Title: Tubulin alpha chain (tuba4b) in Xenopus tropicalis [A0A803JFT2]

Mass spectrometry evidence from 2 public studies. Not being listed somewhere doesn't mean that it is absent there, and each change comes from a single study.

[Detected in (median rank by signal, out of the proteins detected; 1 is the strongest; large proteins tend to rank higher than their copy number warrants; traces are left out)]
* toe tip with claw — no. 380 of 2100 (1 study)
* toe tip — no. 430 of 2300 (1 study)
* back skin — no. 520 of 2100 (1 study)

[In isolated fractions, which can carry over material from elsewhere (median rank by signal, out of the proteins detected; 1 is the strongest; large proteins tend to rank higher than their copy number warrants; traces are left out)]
* skin, stratum corneum — no. 45 of 1200 (1 study)